== HIG1 hypoxia inducible domain family member 1A (HIGD1A), Sus scrofa ==

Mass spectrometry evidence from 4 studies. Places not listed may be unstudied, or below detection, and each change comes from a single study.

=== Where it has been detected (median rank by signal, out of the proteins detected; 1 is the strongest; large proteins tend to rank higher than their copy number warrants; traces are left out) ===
sperm  no. 780 of 1700 (1 study)
longissimus dorsi muscle  no. 2500 of 5100 (1 study)
anterior pituitary cells  no. 4000 of 6400 (1 study)
pancreas  no. 4800 of 6900 (1 study)

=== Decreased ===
6 months vs 0 months old, small-body Lijiang pigs [longissimus dorsi muscle of small-body Lijiang pigs]: 3.3-fold (n=3)